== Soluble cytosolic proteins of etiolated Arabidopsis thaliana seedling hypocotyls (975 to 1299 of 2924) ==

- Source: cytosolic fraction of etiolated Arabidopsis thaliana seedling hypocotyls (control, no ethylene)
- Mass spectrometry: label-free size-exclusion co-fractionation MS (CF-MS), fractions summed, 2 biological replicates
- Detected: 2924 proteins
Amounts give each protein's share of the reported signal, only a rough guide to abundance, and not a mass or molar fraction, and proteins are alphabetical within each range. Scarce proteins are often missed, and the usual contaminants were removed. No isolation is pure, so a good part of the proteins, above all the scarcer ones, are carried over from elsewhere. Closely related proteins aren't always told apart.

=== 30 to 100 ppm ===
gene	description	annotated in
ABCI20	ABC transporter I family member 20	cytoplasm
ACBP4	Acyl-CoA-binding domain-containing protein 4	cytoplasm
ACC1	Acetyl-CoA carboxylase 1	cytoplasm and cytosol
ACP4	Acyl carrier protein 4, chloroplastic	plastid and chloroplast
ADF2	Actin-depolymerizing factor 2	cytoplasm and cytoskeleton
ADF4	Actin-depolymerizing factor 4	cytoplasm and cytoskeleton
AKHSDH1	Bifunctional aspartokinase/homoserine dehydrogenase 1, chloroplastic	plastid and chloroplast
AKR4C10	Aldo-keto reductase family 4 member C10	
AKR4C11	Aldo-keto reductase family 4 member C11	
ALDH2C4	Aldehyde dehydrogenase family 2 member C4	cytoplasm and cytosol
ALDH7B4	Aldehyde dehydrogenase family 7 member B4	
AOP1	Probable 2-oxoglutarate-dependent dioxygenase AOP1	
AOR	NADPH-dependent alkenal/one oxidoreductase, chloroplastic	plastid and chloroplast
ARF1	ADP-ribosylation factor 1	Golgi and endosome
ARI13	Probable E3 ubiquitin-protein ligase ARI13	
ARP7	Actin-related protein 7	nucleus and cytoplasm
ASA1	Anthranilate synthase alpha subunit 1, chloroplastic	plastid and chloroplast
ASPG1	Protein ASPARTIC PROTEASE IN GUARD CELL 1	endoplasmic reticulum
At1g02700	(thale cress) hypothetical protein	
At1g07040	2-oxoadipate dioxygenase/decarboxylase, chloroplastic	plastid and chloroplast
At1g09480	NAD(P)-binding Rossmann-fold superfamily protein	
At1g14210	Uncharacterized protein	
At1g14940	Bet v I/Major latex protein domain-containing protein	
AT1G15140.1		
AT1G20225.1		
At1g23100	Protein groES	
At1g27020	2-oxoadipate dioxygenase/decarboxylase	
At1g27150	T7N9.21	
At1g29660	GDSL esterase/lipase At1g29660	secreted and extracellular space
At1g29800	RING/FYVE/PHD-type zinc finger family protein	
At1g42480	TLR4 regulator/MIR-interacting MSAP protein	
At1g44820	At1g44820	
At1g51650	ATP synthase subunit epsilon, mitochondrial	mitochondrion
At1g55090	Glutamine-dependent NAD(+) synthetase	
At1g57720	Probable elongation factor 1-gamma 2	
At1g61900	Uncharacterized GPI-anchored protein At1g61900	cell membrane
At1g65010	Putative WEB family protein At1g65010, chloroplastic	plastid and chloroplast
At1g69510	cAMP-regulated phosphoprotein 19-related protein	
At1g74320	Probable choline kinase 2	
At1g77550	At1g77550	
At1g77670	At1g77670	
At1g78150	(thale cress) hypothetical protein	
At2g20410	Expressed protein	
At2g24580	Probable sarcosine oxidase	
At2g25970	K Homology domain-containing protein	
AT2G26740.1		
At2g27360	GDSL esterase/lipase At2g27360	secreted
At2g27730	Uncharacterized protein At2g27730, mitochondrial	mitochondrion
At2g31725	(thale cress) hypothetical protein	
At2g37500	Arginine biosynthesis bifunctional protein ArgJ, chloroplastic	plastid and chloroplast
At2g37690	phosphoribosylaminoimidazole carboxylase	
At2g44050	6,7-dimethyl-8-ribityllumazine synthase, chloroplastic	plastid and chloroplast
At3g01590	glucose-6-phosphate 1-epimerase	
At3g05190	Branched-chain-amino-acid aminotransferase-like protein 1	
At3g06610	DNA-binding enhancer protein-like protein	
At3g15280	(thale cress) hypothetical protein	
At3g19990	Uncharacterized protein At3g19990	
AT3G23570.1		
AT3G44100.1		
At3g47000	Glycosyl hydrolase family protein	
At3g50560	AT3g50560/T20E23_160	
At3g53560	Uncharacterized protein	
AT3G53750.1		
At3g57790	Pectin lyase-like superfamily protein	
At3g60440	Phosphoglycerate mutase family protein	
At3g62110	AT3g62110	
At3g63000	NPL4-like protein 1	
At4g10320	Isoleucine--tRNA ligase, cytoplasmic	cytoplasm and cytosol
At4g10480	Nascent polypeptide-associated complex subunit alpha-like protein 4	
AT4G16060.1		
At4g17470	Alpha/beta-Hydrolases superfamily protein	
At4g19470	Leucine-rich repeat (LRR) family protein	
At4g20840	Berberine bridge enzyme-like 21	secreted and cell wall
At4g23440	Uncharacterized protein At4g23440	
At4g23730	glucose-6-phosphate 1-epimerase	
At4g24830	Argininosuccinate synthase, chloroplastic	plastid and chloroplast
At4g29490	Xaa-Pro dipeptidase	
At4g30310	FGGY carbohydrate kinase domain-containing protein	
At4g31810	Small ribosomal subunit protein mS47	mitochondrion
At4g32940/At2g25940	Vacuolar-processing enzyme gamma-isozyme	vacuole and lytic vacuole
At4g35360	Pantothenate kinase	
At4g37550	Acetamidase/Formamidase family protein	
AT4G38810.1		
AT5G05480.1		
At5g07360	Amidase family protein	
At5g14910	AT5g14910/F2G14_30	
At5g16590	Probable inactive receptor kinase At5g16590	cell membrane
At5g17530	phosphoglucomutase (alpha-D-glucose-1,6-bisphosphate-dependent)	
AT5G17910.2		
At5g19150	ATP-dependent (S)-NAD(P)H-hydrate dehydratase	plastid and chloroplast
At5g19860	Uncharacterized protein	
At5g20060	Alpha/beta-Hydrolases superfamily protein	
At5g21060	Homoserine dehydrogenase	
At5g22480	Zinc finger ZPR1-type domain-containing protein	
At5g23250	Succinate--CoA ligase [ADP-forming] subunit alpha-2, mitochondrial	mitochondrion
At5g35740	X8 domain-containing protein	
At5g42770	(thale cress) hypothetical protein	
At5g43830	DUF3700 domain-containing protein	
At5g46230	Uncharacterized protein At5g46230	
At5g48480	Uncharacterized protein At5g48480	
At5g52840	Probable NADH dehydrogenase [ubiquinone] 1 alpha subcomplex subunit 5, mitochondrial	mitochondrion
At5g58330	Malate dehydrogenase [NADP], chloroplastic	plastid and chloroplast
AT5G62700.1		
At5g63680	Pyruvate kinase	
At5g64130	(thale cress) hypothetical protein	
At5g65750	2-oxoglutarate dehydrogenase, E1 component	
AT5G65760.1		
atpE	ATP synthase epsilon chain, chloroplastic	plastid and chloroplast
ATS1	Glycerol-3-phosphate acyltransferase, chloroplastic	plastid and chloroplast
ATTI4	Defensin-like protein 196	secreted
ATTI7	Defensin-like protein 192	secreted
AXR1	NEDD8-activating enzyme E1 regulatory subunit AXR1	nucleus
BAM2	Beta-amylase 2, chloroplastic	plastid and chloroplast
BCA1	Beta carbonic anhydrase 1, chloroplastic	plastid and chloroplast
BGLU16	Beta-glucosidase 16	
BGLU22	Beta-glucosidase 22	endoplasmic reticulum
BGLU24	Beta-glucosidase 24	endoplasmic reticulum
BGLU32	Beta-glucosidase 32	
BSL2	Serine/threonine-protein phosphatase BSL2	cytoplasm and cell membrane
CAC2	Biotin carboxylase, chloroplastic	plastid and chloroplast
CCT1	T-complex protein 1 subunit alpha	cytoplasm
CCT2	T-complex protein 1 subunit beta	cytoplasm
CCT4	T-complex protein 1 subunit delta	cytoplasm
CCT5	T-complex protein 1 subunit epsilon	cytoplasm
CCT6A	T-complex protein 1 subunit zeta 1	cytoplasm
CCT7	T-complex protein 1 subunit eta	cytoplasm
CCT8	T-complex protein 1 subunit theta	cytoplasm
CHLI1	Magnesium-chelatase subunit ChlI-1, chloroplastic	plastid and chloroplast
CLPP2	ATP-dependent Clp protease proteolytic subunit 2, mitochondrial	mitochondrion
CLPP6	ATP-dependent Clp protease proteolytic subunit 6, chloroplastic	plastid and chloroplast
CLPR1	ATP-dependent Clp protease proteolytic subunit-related protein 1, chloroplastic	plastid and chloroplast
CLPR2	ATP-dependent Clp protease proteolytic subunit-related protein 2, chloroplastic	plastid and chloroplast
CLPR3	ATP-dependent Clp protease proteolytic subunit-related protein 3, chloroplastic	plastid and chloroplast
CLPR4	ATP-dependent Clp protease proteolytic subunit-related protein 4, chloroplastic	plastid and chloroplast
CML19	Calcium-binding protein CML19	cytoplasm and nucleus
CP29B	RNA-binding protein CP29B, chloroplastic	plastid and chloroplast
CP31B	RNA-binding protein CP31B, chloroplastic	plastid and chloroplast
CP33	RNA-binding protein CP33, chloroplastic	plastid and chloroplast
CPN60B3	Chaperonin 60 subunit beta 3, chloroplastic	plastid and chloroplast
CRD	12S seed storage protein CRD	protein storage vacuole
CRSP	CO(2)-response secreted protease	secreted and cell wall
CSD3	Superoxide dismutase [Cu-Zn] 3	peroxisome
CSN5A	COP9 signalosome complex subunit 5a	cytoplasm and nucleus
CSP1	Cold shock protein 1	nucleus and cytoplasm
CYCLASE2	Cyclase-like protein 2	secreted and extracellular space
CYS4	Cysteine proteinase inhibitor 4	secreted
CYSD1	Bifunctional L-3-cyanoalanine synthase/cysteine synthase D1	cytoplasm
CYTB5-D	Cytochrome B5 isoform D	endoplasmic reticulum
D14	Strigolactone esterase D14	cytoplasm and nucleus
DABB1	Stress-response A/B barrel domain-containing protein DABB1	cytoplasm and cytosol
DCAF1	DDB1- and CUL4-associated factor homolog 1	nucleus
DDB1A	DNA damage-binding protein 1a	cytoplasm and nucleus
DHAR3	Glutathione S-transferase DHAR3, chloroplastic	plastid and chloroplast
DHDPS1	4-hydroxy-tetrahydrodipicolinate synthase 1, chloroplastic	plastid and chloroplast
DHS	Deoxyhypusine synthase	
DIR13	Dirigent protein 13	secreted and extracellular space
DOX1	Alpha-dioxygenase 1	lipid droplet
DUT	Deoxyuridine 5'-triphosphate nucleotidohydrolase	
DWA2	WD repeat-containing protein DWA2	nucleus
ELF5A-3	Eukaryotic translation initiation factor 5A-3	
EMB1027	Arginine--tRNA ligase, chloroplastic/mitochondrial	plastid and chloroplast
EMB1187	Probable ethanolamine kinase	
EMB3004	Bifunctional 3-dehydroquinate dehydratase/shikimate dehydrogenase, chloroplastic	plastid and chloroplast
ENODL18	Early nodulin-like protein 18	cell membrane
ENODL19	Early nodulin-like protein 19	
ETFA	Electron transfer flavoprotein subunit alpha, mitochondrial	mitochondrion
EXL3	GDSL esterase/lipase EXL3	secreted
FATA	Oleoyl-acyl carrier protein thioesterase 1, chloroplastic	plastid and chloroplast
FD2	Ferredoxin-2, chloroplastic	plastid and chloroplast
FLA15	Fasciclin-like arabinogalactan protein 15	secreted
FPGS1	Folylpolyglutamate synthase	plastid and chloroplast
FTA	Protein farnesyltransferase/geranylgeranyltransferase type-1 subunit alpha	
FYPP1	Phytochrome-associated serine/threonine-protein phosphatase 1	cytoplasm
GAPCP2	Glyceraldehyde-3-phosphate dehydrogenase GAPCP2, chloroplastic	plastid and chloroplast
GC5	Golgin candidate 5	Golgi and cytoplasm
GCP1	Germination-specific cysteine protease 1	
GDH1	Glutamate dehydrogenase 1	
GER1	GDP-L-fucose synthase 1	
GER3	Germin-like protein subfamily 3 member 3	secreted and extracellular space
GGAT2	Glutamate--glyoxylate aminotransferase 2	peroxisome
GGCT2;3	Gamma-glutamylcyclotransferase 2-3	cytoplasm
GGH3	Probable gamma-glutamyl hydrolase 3	vacuole and secreted
GGT3	Glutathione hydrolase 3	vacuole
GLN1-5	Glutamine synthetase cytosolic isozyme 1-5	cytoplasm
GLO1	Glycolate oxidase 1	peroxisome
GLU1	Ferredoxin-dependent glutamate synthase 1, chloroplastic/mitochondrial	plastid and chloroplast
GLX2-4	Probable hydroxyacylglutathione hydrolase 2, chloroplastic	plastid and chloroplast
GLYR2	Glyoxylate/succinic semialdehyde reductase 2, chloroplastic	plastid and chloroplast
GPP2	(DL)-glycerol-3-phosphatase 2	cytoplasm
GRIP	Protein GRIP	Golgi
GRXS15	Monothiol glutaredoxin-S15, mitochondrial	mitochondrion
GSTU13	Glutathione S-transferase U13	cytoplasm and cytosol
GSTU17	Glutathione S-transferase U17	cytoplasm and cytosol
GSTZ1	Glutathione S-transferase Z1	cytoplasm and cytosol
HEME1	Uroporphyrinogen decarboxylase 1, chloroplastic	plastid and chloroplast
HEME2	Uroporphyrinogen decarboxylase 2, chloroplastic	plastid and chloroplast
HISN2	Histidine biosynthesis bifunctional protein hisIE, chloroplastic	plastid and chloroplast
HOP1	Hsp70-Hsp90 organizing protein 1	cytoplasm and nucleus
I-2	Protein phosphatase inhibitor 2	nucleus and cytoplasm
ICDH	Peroxisomal isocitrate dehydrogenase [NADP]	peroxisome
IGMT4	Indole glucosinolate O-methyltransferase 4	
ILR1	IAA-amino acid hydrolase ILR1	
IPS1	Inositol-3-phosphate synthase isozyme 1	cytoplasm and cytosol
JAL11	Jacalin-related lectin 11	
JAL4	Jacalin-related lectin 4	
LEA29	Late embryogenesis abundant protein 29	cytoplasm and cytosol
LGALDH	L-galactose dehydrogenase	
LKR/SDH	Alpha-aminoadipic semialdehyde synthase	cytoplasm
LSM3B	Sm-like protein LSM3B	cytoplasm and nucleus
LTPG6	Non-specific lipid transfer protein GPI-anchored 6	cell membrane
LYM1	LysM domain-containing GPI-anchored protein 1	cell membrane and secreted
LYM2	LysM domain-containing GPI-anchored protein 2	cell membrane
MBD10	Methyl-CpG-binding domain-containing protein 10	nucleus
MES10	Methylesterase 10	
MES2	Methylesterase 2	
MFDX2	Adrenodoxin-like protein 2, mitochondrial	mitochondrion
Mge2	GrpE protein homolog 2, mitochondrial	mitochondrion
MPPalpha1	Probable mitochondrial-processing peptidase subunit alpha-1, mitochondrial	mitochondrion
MSI4	WD-40 repeat-containing protein MSI4	nucleus
MSRB5	Peptide methionine sulfoxide reductase B5	cytoplasm and cytosol
MVD2	Diphosphomevalonate decarboxylase MVD2, peroxisomal	peroxisome
NAGLU	Alpha-N-acetylglucosaminidase	
NAP1;2	Nucleosome assembly protein 1;2	nucleus and cytoplasm
NFS2	Cysteine desulfurase 1, chloroplastic	plastid and chloroplast
NIC1	Nicotinamidase 1	
NIT2	Nitrilase 2	cell membrane
NTF2A	Nuclear transport factor 2A	cytoplasm and nucleus
NTR1	Thioredoxin reductase 1, mitochondrial	cytoplasm and mitochondrion
OBAP2C	Oil body-associated protein 2C	
ORP3C	Oxysterol-binding protein-related protein 3C	
OVA6	Proline--tRNA ligase, chloroplastic/mitochondrial	plastid and chloroplast
PAB8	Polyadenylate-binding protein 8	cytoplasm and nucleus
PAD2	Proteasome subunit alpha type-7-B	cytoplasm and nucleus
PAE2	Proteasome subunit alpha type-5-B	cytoplasm and nucleus
PAP3	Purple acid phosphatase 3	secreted
PATL1	Patellin-1	membrane and cytoplasm
PATL2	Patellin-2	membrane and cytoplasm
PCNA	Proliferating cellular nuclear antigen 1	nucleus
PDC2	Pyruvate decarboxylase 2	
PDC3	Pyruvate decarboxylase 3	
PDIL1-3	Protein disulfide isomerase-like 1-3	endoplasmic reticulum
PDS5A	Sister chromatid cohesion protein PDS5 homolog A	nucleus
PER3	Peroxidase 3	secreted
PER51	Peroxidase 51	secreted
PFD1	Prefoldin subunit 1	cytoplasm and nucleus
PFD4	Prefoldin subunit 4	cytoplasm and nucleus
PGDH2	D-3-phosphoglycerate dehydrogenase 2, chloroplastic	plastid and chloroplast
PHOS32	Universal stress protein PHOS32	plastid and chloroplast
PHOT1	Phototropin-1	cell membrane and cytoplasm
PPC3	Phosphoenolpyruvate carboxylase 3	cytoplasm
PPOX1	Pyridoxine/pyridoxamine 5'-phosphate oxidase 1, chloroplastic	plastid and chloroplast
PRMT10	Protein arginine N-methyltransferase PRMT10	
PRMT11	Protein arginine N-methyltransferase 1.1	nucleus and cytoplasm
PRR1	Pinoresinol reductase 1	
PSBO1/PSBO2	Oxygen-evolving enhancer protein 1-1, chloroplastic	plastid and chloroplast
PSBP1	Oxygen-evolving enhancer protein 2-1, chloroplastic	plastid and chloroplast
PSL4	Glucosidase 2 subunit beta	endoplasmic reticulum
PUR2	Phosphoribosylamine--glycine ligase, chloroplastic	plastid and chloroplast
PUX5	Plant UBX domain-containing protein 5	
PUX8	Plant UBX domain-containing protein 8	
PYL1	Abscisic acid receptor PYL1	cytoplasm and nucleus
QCR6-1	Cytochrome b-c1 complex subunit 6-1, mitochondrial	mitochondrion
RACK1C	Small ribosomal subunit protein RACK1x	
RCCR	Red chlorophyll catabolite reductase, chloroplastic	plastid and chloroplast
RDL2	Probable cysteine protease RDL2	
RDL3	Probable cysteine protease RDL3	
RDL5	Probable cysteine protease RDL5	
RLPH2	Tyrosine-protein phosphatase RLPH2	cytoplasm and cytosol
RPE	Ribulose-5-phosphate-3-epimerase, chloroplastic	plastid and chloroplast
RPL12B	Large ribosomal subunit protein uL11y	
RPL18C/RPL18B	Large ribosomal subunit protein eL18x	
RPL19A	Large ribosomal subunit protein eL19x	
RPL23A	Large ribosomal subunit protein uL14x/uL14z/uL14y	
RPL23AB/RPL23AA	Large ribosomal subunit protein uL23y	
RPL34B	Large ribosomal subunit protein eL34y	
RPL5A	Large ribosomal subunit protein uL18z	cytoplasm and nucleus
RPL7B	Large ribosomal subunit protein uL30y	
RPL9B	Large ribosomal subunit protein uL6z/uL6y	
RPN13	26S proteasome regulatory subunit RPN13	cytoplasm and nucleus
RPN1A	26S proteasome non-ATPase regulatory subunit 2 homolog A	nucleus and cytoplasm
RPP3B	Large ribosomal subunit protein P3y	
RPS11A	Small ribosomal subunit protein uS17z	cytoplasm
RPS12C	Small ribosomal subunit protein eS12y	
RPS13B	Small ribosomal subunit protein uS15y	
RPS15A	Small ribosomal subunit protein uS19u	cytoplasm
RPS19C	Small ribosomal subunit protein eS19x	
RPS20A	Small ribosomal subunit protein uS10z/uS10x	
RPS25E	Small ribosomal subunit protein eS25w	
RPS26B	Small ribosomal subunit protein eS26z	
RPS3A	Small ribosomal subunit protein uS3z	
RPS5A	Small ribosomal subunit protein uS7z	
RPS7A	Small ribosomal subunit protein eS7z	
SDH2-1	Succinate dehydrogenase [ubiquinone] iron-sulfur subunit 1, mitochondrial	mitochondrion
SDR1	(+)-neomenthol dehydrogenase	cytoplasm
SEC13B	Protein transport protein SEC13 homolog B	Golgi and endoplasmic reticulum
SPDSYN2	Spermidine synthase 2	
SQD1	UDP-sulfoquinovose synthase, chloroplastic	plastid and chloroplast
STR2	Thiosulfate/3-mercaptopyruvate sulfurtransferase 2	cytoplasm
SUS3	Sucrose synthase 3	
SYNC3	Asparagine--tRNA ligase, cytoplasmic 3	cytoplasm and cytosol
SYNO	Asparagine--tRNA ligase, chloroplastic/mitochondrial	plastid and chloroplast
TENA_E	Bifunctional TENA-E protein	
TMK1	Receptor protein kinase TMK1	cell membrane
TPK1	Thiamine pyrophosphokinase 1	cytoplasm and cytosol
TSN1	Ribonuclease TUDOR 1	cytoplasm and cytoplasmic granule
TUBB7	Tubulin beta-7 chain	cytoplasm and cytoskeleton
TWN2	Valine--tRNA ligase, mitochondrial 1	mitochondrion and cytoplasm
UBC1	Ubiquitin-conjugating enzyme E2 1	
UGD1	UDP-glucose 6-dehydrogenase 1	
UGE5	UDP-glucose 4-epimerase 5	
UGT71C3	UDP-glycosyltransferase 71C3	
UGT71C4	Flavonol 3-O-glucosyltransferase UGT71C4	
UGT72B1	UDP-glycosyltransferase 72B1	
UGT73B3	UDP-glycosyltransferase 73B3	
UGT74B1	UDP-glycosyltransferase 74B1	
UGT74D1	UDP-glycosyltransferase 74D1	
USP	UDP-sugar pyrophosphorylase	
UXS5	UDP-glucuronic acid decarboxylase 5	cytoplasm
VHA-D	V-type proton ATPase subunit D	vacuole
VHA-F	V-type proton ATPase subunit F	vacuole
VIP3	WD repeat-containing protein VIP3	nucleus and cytoplasm
VLN2	Villin-2	cytoplasm and cytoskeleton
VPS26A	Vacuolar protein sorting-associated protein 26A	cytoplasm and endosome membrane
VPS29	Vacuolar protein sorting-associated protein 29	cytoplasm and endosome membrane
XTH19	Xyloglucan endotransglucosylase/hydrolase protein 19	secreted and cell wall